## Mus musculus Il1r1 (Interleukin-1 receptor type 1)

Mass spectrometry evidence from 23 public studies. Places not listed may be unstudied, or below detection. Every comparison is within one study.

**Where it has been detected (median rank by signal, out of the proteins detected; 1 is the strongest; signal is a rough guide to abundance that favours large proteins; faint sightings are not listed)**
subcutaneous white adipose tissue  no. 1100 of 6100 (1 study)
gonadal adipose tissue  no. 1100 of 6400 (1 study)
cone photoreceptors  no. 470 of 1100 (1 study)
pancreatic islets  no. 2200 of 8400 (3 studies, 740 to 3800)
urine  no. 1200 of 2000 (1 study)
liver  no. 3000 of 6200 (11 studies, middle half 2400 to 4300)
MIN6 cells  no. 4400 of 8300 (1 study)
stomach  no. 4400 of 7100 (1 study)
spleen  no. 4700 of 8100 (3 studies, 4000 to 5200)
pancreatic cancer cells  no. 4700 of 7100 (1 study)

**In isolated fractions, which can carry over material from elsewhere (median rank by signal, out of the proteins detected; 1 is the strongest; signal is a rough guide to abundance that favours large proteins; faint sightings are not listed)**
M1 myeloid leukemia cells, cell surface  no. 220 of 800 (1 study)

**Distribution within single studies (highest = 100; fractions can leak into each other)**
skeletal muscle 100, brain 50, gonadal adipose tissue 35, subcutaneous white adipose tissue 32, down to large intestine 3
fractions of 4T1 cells: small extracellular vesicles 100, motile vesicles 45, 2800 g pellet 23, blebbisomes 17, down to large extracellular vesicles 16

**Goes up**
liver of adult male CD2F1 mice; C26 tumour-bearing cachexia vs PBS control, both vehicle-treated: quantified only in cachexia vehicle (n=4)

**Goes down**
24 h urine collections from adult LRP2(fl/fl);apoE-Cre mice; proximal tubule megalin deletion vs Cre-negative control, before cardiac arrest and CPR: 2.9× (n=2)

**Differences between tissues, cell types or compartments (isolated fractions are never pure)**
extracellular vesicles from mouse 4T1 breast cancer cells; MoVes vs small EVs: 1.9× lower (n=3)